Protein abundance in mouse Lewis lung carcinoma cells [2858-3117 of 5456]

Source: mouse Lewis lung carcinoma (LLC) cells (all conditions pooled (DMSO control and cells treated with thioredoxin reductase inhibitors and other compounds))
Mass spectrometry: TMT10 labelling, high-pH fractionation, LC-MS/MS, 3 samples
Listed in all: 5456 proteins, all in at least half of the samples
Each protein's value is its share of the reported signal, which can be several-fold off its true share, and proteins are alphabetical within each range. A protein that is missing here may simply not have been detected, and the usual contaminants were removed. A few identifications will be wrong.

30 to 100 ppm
gene	accession
Aamp	Q3TJ22
Abhd14b	Q8VCR7
Abracl	Q4KML4
Acat2	Q8CAY6
Acot13	Q9CQR4
Ada	P03958
Adam17	Q9Z0F8
Afap1	Q80YS6
Aif1l	Q9EQX4
Aldh4a1	Q8CHT0
Alg5	Q9DB25
Anapc2	Q8BZQ7
Ankhd1	E9Q1M6
Ankmy2	Q3TPE9
Ap2s1	P62743
Apaf1	O88879
Apbb1ip	Q8R5A3
Arid1a	A2BH40
Arid1b	E9Q4N7
Arid2	E9Q7E2
Arl1	P61211
Arl6ip5	Q8R5J9
Armt1	A6H630
Atl2	Q6PA06
Atp6v0a1	Q9Z1G4
Auh	Q9JLZ3
Aup1	P70295
Bax	Q07813
Bptf	E9Q6A7
Cbr4	Q91VT4
Ccdc137	Q8R0K4
Ccdc43	Q9CR29
Ccdc51	Q3URS9
Ccnt1	Q9QWV9
Cd9	P40240
Cetn3	O35648
Cfap20	Q8BTU1
Chchd4	Q8VEA4
Chmp5	Q9D7S9
Chtf18	Q8BIW9
Clns1a	Q61189
Cltb	Q6IRU5
Cnot9	Q9JKY0
Coa3	Q9D2R6
Col4a2	P08122
Copz1	P61924
Cox5b	P19536
Cpped1	Q8BFS6
Cpq	Q9WVJ3
Cr1l	Q64735
Cryzl1	Q921W4
Csnk1d	Q9DC28
Csnk1g3/Csnk1g2	Q8C4X2
Ctbp1	O88712
Cyb5b	Q9CQX2
Dbr1	Q923B1
Dcun1d5	Q9CXV9
Ddx49	Q4FZF3
Dera	Q91YP3
Dnajb12	Q9QYI4
Dnm3	Q8BZ98
Dock5	B2RY04
Dus3l	Q91XI1
Dynlrb1	P62627
Eif2ak2	Q03963
Elp4	Q9ER73
Emc3	Q99KI3
Emc7	Q9EP72
Eny2	Q9JIX0
Ep300	B2RWS6
Erap1	Q9EQH2
Ercc2	O08811
Erlec1	Q8VEH8
Espl1	P60330
Exoc3	Q6KAR6
Exoc7	O35250
Exoc8	Q6PGF7
Exosc1	Q9DAA6
Fam50a	Q9WV03
Fanci	Q8K368
Fcf1	Q9CTH6
Fkbp7	O54998
Fyttd1	Q91Z49
Garre1	Q8C5X1
Gla	P51569
Gltp	Q9JL62
Gna13	P27601
Gnai3	Q9DC51
Gnb1	P62874
Gng12	Q9DAS9
Gnpat	P98192
Gpaa1	Q9WTK3
Gtf2h1	Q9DBA9
Gtf3c1	Q8K284
H2-D1/H2-L	P01899
H3-5/H3-3a	P02301
Hccs	P53702
Heatr6	Q6P1G0
Hmbs	P22907
Ifitm3	Q9CQW9
Inpp1	P49442
Ints11	Q9CWS4
Ints14	Q8R3P6
Ints5	Q8CHT3
Ints8	Q80V86
Isoc1	Q91V64
Isyna1	Q9JHU9
Itm2b	O89051
Kif13b	E9Q4K7
Kif1b	Q60575
Klhdc4	Q921I2
Knop1	Q9Z2Q2
L2hgdh	Q91YP0
Lancl2	Q9JJK2
Lcmt1	A2RTH5
Lemd3	Q9WU40
Leo1	Q5XJE5
Limk2	O54785
Lrrc57	Q9D1G5
Lsm14a	Q8K2F8
Lsm6	P62313
Ltv1	Q6NSQ7
Lztfl1	Q9JHQ5
Mafg	O54790
Mapk9	Q9WTU6
Mapre3	Q6PER3
Mcts2	Q9CQ21
Med12	A2AGH6
Med23	Q80YQ2
Mepce	Q8K3A9
Mipep	A6H611
Mob1a	Q921Y0
Mob4	Q6PEB6
Morc2a	Q69ZX6
Mphosph6	Q9D1Q1
Mrpl10	Q3TBW2
Mrpl2	Q9D773
Mrpl28	Q9D1B9
Mrpl4	Q9DCU6
Mrpl46	Q9EQI8
Mrpl50	Q8VDT9
Mrps17	Q9CQE3
Mrps25	Q9D125
Mrps31	Q61733
Mrps33	Q9D2R8
Mtfr1l	Q9CWE0
Napg	Q9CWZ7
Ncdn	Q9Z0E0
Ndufa13	Q9ERS2
Ndufa5	Q9CPP6
Ndufa6	Q9CQZ5
Ndufb3	Q9CQZ6
Ndufs6	P52503
Nelfe	P19426
Nemp1	Q6ZQE4
Nf1	Q04690
Nipsnap3b	Q9CQE1
Nit1	Q8VDK1
Nmi	O35309
Nom1	Q3UFM5
Nsmce3	Q9CPR8
Nt5dc1	Q8C5P5
Nubpl	Q9CWD8
Nudt2	P56380
Orc4	O88708
Osbpl8	B9EJ86
Oxa1l	Q8BGA9
P4ha2	Q60716
Pacs1	Q8K212
Pafah1b2	Q61206
Pard3	E9PYJ2
Pcyt1a	P49586
Pdhx	Q8BKZ9
Pi4k2b	Q8CBQ5
Pik3c3	Q6PF93
Pip4k2c	Q91XU3
Plgrkt	Q9D3P8
Poldip2	Q91VA6
Ppcs	Q8VDG5
Ptcd2	Q8R3K3
Pttg1ip	Q8R143
Purb	O35295
Qtrt2	B8ZXI1
Rabgef1	Q9JM13
Ralb	Q9JIW9
Ralbp1	Q62172
Ralgapa1	Q6GYP7
Ramac	Q9CQY2
Rasa2	P58069
Rbm7	Q9CQT2
Rdh14	Q9ERI6
Rfx1	P48377
Rhoc	Q62159
Rhox5	P52651
Riok3	Q9DBU3
Rngtt	O55236
Rock1	P70335
Rplp1	P47955
Rrp36	Q3UFY0
Rtn3	Q9ES97
Rttn	Q8R4Y8
Sap130	Q8BIH0
Sdhc	Q9CZB0
Setd7	Q8VHL1
Shc1	P98083
Sik3	Q6P4S6
Slain2	Q8CI08
Slc44a2	Q8BY89
Slc5a3	Q9JKZ2
Smap	Q9R0P4
Soat1	Q61263
Spout1	Q3UHX9
Spryd4	Q91WK1
Srbd1	Q497V5
Srsf10	Q9R0U0
Ssu72	Q9CY97
Stag1	Q9D3E6
Stk10	O55098
Sugp1	Q8CH02
Sumo1	P63166
Taf15	Q8BQ46
Tamm41	Q3TUH1
Taok1	Q5F2E8
Tars2	Q3UQ84
Tbc1d13	Q8R3D1
Tbc1d9b	Q5SVR0
Tbcel	Q8C5W3
Tbk1	Q9WUN2
Tbp	P29037
Tex264	E9Q137
Thoc5	Q8BKT7
Tma7	Q8K003
Tmed7	E9Q7G1
Tmed9	Q99KF1
Tmem11	Q8BK08
Tmem209	Q8BRG8
Tomm5	B1AXP6
Tra2a	Q6PFR5
Trappc11	B2RXC1
Trappc8	A0A286YCX6
Trim33	Q99PP7
Trir	Q9D735
Tubb2a/Tubb2b	Q7TMM9
Tubb3	Q9ERD7
Tubg1	P83887
Txn2	P97493
Ube2d3	P61079
Ube2r2	Q6ZWZ2
Ubqln2	Q9QZM0
Unc119b	Q8C4B4
Uqcc2	Q9CQY6
Usp16	Q99LG0
Vps25	Q9CQ80
Washc3	Q9CR27
Wdr48	Q8BH57
Zc3h7b	F8VPP8
Zfp36l2	P23949
Zmynd8	A2A482
Znf326	O88291
Zwilch	Q8R060